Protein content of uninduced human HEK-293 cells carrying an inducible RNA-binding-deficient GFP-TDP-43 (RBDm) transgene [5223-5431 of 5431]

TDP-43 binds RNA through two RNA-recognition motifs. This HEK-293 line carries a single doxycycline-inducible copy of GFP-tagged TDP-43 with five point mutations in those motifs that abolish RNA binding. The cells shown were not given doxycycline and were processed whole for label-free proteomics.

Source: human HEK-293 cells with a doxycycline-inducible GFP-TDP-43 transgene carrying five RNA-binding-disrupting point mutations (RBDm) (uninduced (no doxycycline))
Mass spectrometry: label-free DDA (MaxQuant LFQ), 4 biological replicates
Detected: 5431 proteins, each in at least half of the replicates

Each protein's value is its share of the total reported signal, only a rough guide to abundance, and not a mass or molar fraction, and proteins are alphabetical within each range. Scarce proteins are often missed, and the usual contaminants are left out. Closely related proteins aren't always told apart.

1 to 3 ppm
Gene name	Protein
ABT1	Activator of basal transcription 1
ACSS2	Acetyl-coenzyme A synthetase, cytoplasmic
AKT3	RAC-gamma serine/threonine-protein kinase
ALDH1L2	Mitochondrial 10-formyltetrahydrofolate dehydrogenase
ARFGEF3	Brefeldin A-inhibited guanine nucleotide-exchange protein 3
ARFRP1	ADP-ribosylation factor-related protein 1
ARHGAP11A	Rho GTPase-activating protein 11A
ARHGEF16	Rho guanine nucleotide exchange factor 16
ARID3A	AT-rich interactive domain-containing protein 3A
ARL6	ADP-ribosylation factor-like protein 6
ATAT1	Alpha-tubulin N-acetyltransferase 1
ATG4C	Cysteine protease ATG4C
ATL3	Atlastin-3
BACH1	Transcription regulator protein BACH1
BBX	HMG box transcription factor BBX
BCL9	B-cell CLL/lymphoma 9 protein
BCORL1	BCL-6 corepressor-like protein 1
BICD1	Protein bicaudal D homolog 1
BLOC1S2	Biogenesis of lysosome-related organelles complex 1 subunit 2
C1orf198	Uncharacterized protein C1orf198
C1orf21	Uncharacterized protein C1orf21
CAMK4	Calcium/calmodulin-dependent protein kinase type IV
CARNMT1	Carnosine N-methyltransferase
CCDC138	Coiled-coil domain-containing protein 138
CCDC77	Coiled-coil domain-containing protein 77
CD44	CD44 antigen
CEP112	Centrosomal protein of 112 kDa
CFAP97	Cilia- and flagella-associated protein 97
CIR1	Corepressor interacting with RBPJ 1
COMMD7	COMM domain-containing protein 7
CPT1A	Carnitine O-palmitoyltransferase 1, liver isoform
CSNK1D	Casein kinase I isoform delta
CWC25	Pre-mRNA-splicing factor CWC25 homolog
CXXC1	CXXC-type zinc finger protein 1
DAGLB	Diacylglycerol lipase-beta
DCAF5	DDB1- and CUL4-associated factor 5
DCLK1/DCX	Serine/threonine-protein kinase DCLK1
DLGAP4	Disks large-associated protein 4
DNAJB4	DnaJ homolog subfamily B member 4
DNMT3B	DNA (cytosine-5)-methyltransferase 3B
EDARADD	Ectodysplasin-A receptor-associated adapter protein
EFR3A	Protein EFR3 homolog A
EPB41L5	Band 4.1-like protein 5
ERAP1	Endoplasmic reticulum aminopeptidase 1
ERCC1	DNA excision repair protein ERCC-1
EXO1	Exonuclease 1
EYA4	Protein phosphatase EYA4
FAM171A1	Protein FAM171A1
FANCA	Fanconi anemia group A protein
FANCG	Fanconi anemia group G protein
FASTKD1	FAST kinase domain-containing protein 1, mitochondrial
FBXL15	F-box/LRR-repeat protein 15
FBXL20	F-box/LRR-repeat protein 20
FCGRT	IgG receptor FcRn large subunit p51
FMN2	Formin-2
FOXO1/FOXO6	Forkhead box protein O1
FOXP2	Forkhead box protein P2
GDAP1	Ganglioside-induced differentiation-associated protein 1
GDE1	Glycerophosphodiester phosphodiesterase 1
GPAA1	GPI-anchor transamidase component GPAA1
GPAT3	Glycerol-3-phosphate acyltransferase 3
GPAT4	Glycerol-3-phosphate acyltransferase 4
GXYLT1	Glucoside xylosyltransferase 1
H2BC26	Histone H2B type 3-B
HABP4	Intracellular hyaluronan-binding protein 4
HDAC7	Histone deacetylase 7
HEATR5A	HEAT repeat-containing protein 5A
HECTD4	Probable E3 ubiquitin-protein ligase HECTD4
HIC2	Hypermethylated in cancer 2 protein
HOXA5	Homeobox protein Hox-A5
HOXD13	Homeobox protein Hox-D13
HPS3	BLOC-2 complex member HPS3
HSD17B11	Estradiol 17-beta-dehydrogenase 11
IFT70A	Intraflagellar transport protein 70A
IL18	Interleukin-18
INTS10	Integrator complex subunit 10
ITGA1	Integrin alpha-1
JAM3	Junctional adhesion molecule C
KANSL3	KAT8 regulatory NSL complex subunit 3
KLC3	Kinesin light chain 3
KLHL13/KLHL9	Kelch-like protein 13
KLHL22	Kelch-like protein 22
KRAS	GTPase KRas
LENG1	Leukocyte receptor cluster member 1
LETMD1	LETM1 domain-containing protein 1
LMTK2	Serine/threonine-protein kinase LMTK2
LNPEP	Leucyl-cystinyl aminopeptidase
LYRM4	LYR motif-containing protein 4
LYSMD2	LysM and putative peptidoglycan-binding domain-containing protein 2
LZTS2	Leucine zipper putative tumor suppressor 2
MAPK8	Mitogen-activated protein kinase 8
MAST2	Microtubule-associated serine/threonine-protein kinase 2
MEF2C/MEF2A	Myocyte-specific enhancer factor 2C
MIDEAS	Mitotic deacetylase-associated SANT domain protein
MIEF1	Mitochondrial dynamics protein MIEF1
MSL3	MSL complex subunit 3
MSRB2	Methionine-R-sulfoxide reductase B2, mitochondrial
MTM1	Myotubularin
MTMR14	Phosphatidylinositol-3,5-bisphosphate 3-phosphatase MTMR14
MYO19	Unconventional myosin-XIX
NARF	Nuclear prelamin A recognition factor
NEPRO	Nucleolus and neural progenitor protein
NEURL4	Neuralized-like protein 4
NHSL1	NHS-like protein 1
NHSL3	NHS-like protein 3
NIN	Ninein
NKAPD1	Uncharacterized protein NKAPD1
NMI	N-myc-interactor
NQO2	Ribosyldihydronicotinamide dehydrogenase [quinone]
NT5C	5'(3')-deoxyribonucleotidase, cytosolic type
OSGEPL1	tRNA N6-adenosine threonylcarbamoyltransferase, mitochondrial
PBXIP1	Pre-B-cell leukemia transcription factor-interacting protein 1
PDF	Peptide deformylase, mitochondrial
PDK2	[Pyruvate dehydrogenase (acetyl-transferring)] kinase isozyme 2, mitochondrial
PECR	Peroxisomal trans-2-enoyl-CoA reductase
PIGG	GPI ethanolamine phosphate transferase 2, catalytic subunit
PIP4P1	Type 1 phosphatidylinositol 4,5-bisphosphate 4-phosphatase
PITX2/PITX3	Pituitary homeobox 2
PLA2G15	Lysosomal phospholipase A and acyltransferase
PLA2G4A	Cytosolic phospholipase A2
PNPLA2	Patatin-like phospholipase domain-containing protein 2
PRKAR1B	cAMP-dependent protein kinase type I-beta regulatory subunit
PSMF1	Proteasome inhibitor PI31 subunit
PSRC1	Proline/serine-rich coiled-coil protein 1
PTDSS1	Phosphatidylserine synthase 1
PTPN14	Tyrosine-protein phosphatase non-receptor type 14
PTPRS	Receptor-type tyrosine-protein phosphatase S
PUS3	tRNA pseudouridine(38/39) synthase
RAB27A	Ras-related protein Rab-27A
RAB39B	Ras-related protein Rab-39B
RAB4B	Ras-related protein Rab-4B
RAD17	Cell cycle checkpoint protein RAD17
RBL1	Retinoblastoma-like protein 1
RBM23	Probable RNA-binding protein 23
RBSN	Rabenosyn-5
RIPOR1	Rho family-interacting cell polarization regulator 1
RMND1	Required for meiotic nuclear division protein 1 homolog
RNF10	E3 ubiquitin-protein ligase RNF10
RNF14	E3 ubiquitin-protein ligase RNF14
SAC3D1	SAC3 domain-containing protein 1
SENP5	Sentrin-specific protease 5
SENP6	Sentrin-specific protease 6
SH3GL3	Endophilin-A3
SIRT6	NAD-dependent protein deacylase sirtuin-6
SLC35E1	Solute carrier family 35 member E1
SLC35F6	Solute carrier family 35 member F6
SLC4A7	Sodium bicarbonate cotransporter 3
SLC7A6OS	Probable RNA polymerase II nuclear localization protein SLC7A6OS
SMYD3	Histone-lysine N-methyltransferase SMYD3
SORBS1	Sorbin and SH3 domain-containing protein 1
SUOX	Sulfite oxidase, mitochondrial
SUPT20H	Transcription factor SPT20 homolog
SURF1	Surfeit locus protein 1
SZRD1	SUZ RNA-binding domain-containing
TAF1C	TATA box-binding protein-associated factor RNA polymerase I subunit C
TASOR2	Protein TASOR 2
TBC1D17	TBC1 domain family member 17
TCEAL3/TCEAL6/TCEAL5	Transcription elongation factor A protein-like 3
TDRP	Testis development-related protein
TESC	Calcineurin B homologous protein 3
TFB1M	Dimethyladenosine transferase 1, mitochondrial
THAP12	52 kDa repressor of the inhibitor of the protein kinase
THUMPD2	U6 snRNA (guanine-N(2))-methyltransferase THUMPD2
TMEM102	Transmembrane protein 102
TMEM131	Transmembrane protein 131
TPGS1	Tubulin polyglutamylase complex subunit 1
TRAF7	E3 ubiquitin-protein ligase TRAF7
TRAPPC13	Trafficking protein particle complex subunit 13
TRIO	Triple functional domain protein
TTC12	Tetratricopeptide repeat protein 12
TTC39A	Tetratricopeptide repeat protein 39A
TUBGCP6	Gamma-tubulin complex component 6
UBE2F	NEDD8-conjugating enzyme UBE2F
UEVLD	Ubiquitin-conjugating enzyme E2 variant 3
ULBP2/RAET1L/RAET1G	UL16-binding protein 2
VIPAS39	Spermatogenesis-defective protein 39 homolog
VPS11	Vacuolar protein sorting-associated protein 11 homolog
VPS50	Syndetin
WDR45B	WD repeat domain phosphoinositide-interacting protein 3
XPA	DNA repair protein complementing XP-A cells
YIPF6	Protein YIPF6
ZBTB40	Zinc finger and BTB domain-containing protein 40
ZEB2	Zinc finger E-box-binding homeobox 2
ZFP3	Zinc finger protein 3 homolog
ZFP36L2	mRNA decay activator protein ZFP36L2
ZHX1	Zinc fingers and homeoboxes protein 1
ZNF460	Zinc finger protein 460
ZNF48	Zinc finger protein 48
ZNF579	Zinc finger protein 579
ZNF829/ZNF383	Zinc finger protein 829
ZSCAN18	Zinc finger and SCAN domain-containing protein 18
ZZZ3	ZZ-type zinc finger-containing protein 3

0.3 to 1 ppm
Gene	Description
ARB2A	Cotranscriptional regulator ARB2A
CA13	Carbonic anhydrase 13
CCDC82	Coiled-coil domain-containing protein 82
CCDC92	Coiled-coil domain-containing protein 92
FAM193A	Protein FAM193A
ILRUN	Protein ILRUN
JCAD	Junctional cadherin 5-associated protein
MAP3K21	Mitogen-activated protein kinase kinase kinase 21
NEU1	Sialidase-1
PROSER1	Proline and serine-rich protein 1
SIK3	Serine/threonine-protein kinase SIK3
SLC29A2	Equilibrative nucleoside transporter 2
TADA2B	Transcriptional adapter 2-beta
ZC4H2	Zinc finger C4H2 domain-containing protein
ZNF574	Zinc finger protein 574
ZNF608	Zinc finger protein 608
ZNF780A	Zinc finger protein 780A